## Thiazolidine-4-carboxylic acid

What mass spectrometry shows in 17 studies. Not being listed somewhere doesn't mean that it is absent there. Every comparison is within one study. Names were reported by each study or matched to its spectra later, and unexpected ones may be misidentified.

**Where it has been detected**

blood plasma (Mus musculus): 2 studies
liver (Mus musculus): 2 studies
gastrocnemius muscle (Mus musculus): 2 studies
hypocotyl explant (Brassica napus): 1 study
whole animal (Caenorhabditis elegans): 1 study
feces (Canis lupus familiaris): 1 study
latex (Hevea brasiliensis): 1 study
liver (Homo sapiens): 1 study
A549 cells (Homo sapiens): 1 study
A549 cells (Homo sapiens with Rickettsia parkeri): 1 study
T cells (Homo sapiens): 1 study
IMR-90 cells (Homo sapiens): 1 study
small intestine contents (Mus musculus): 1 study
blood serum (Mus musculus): 1 study
cultured cells (Porphyromonas gingivalis): 1 study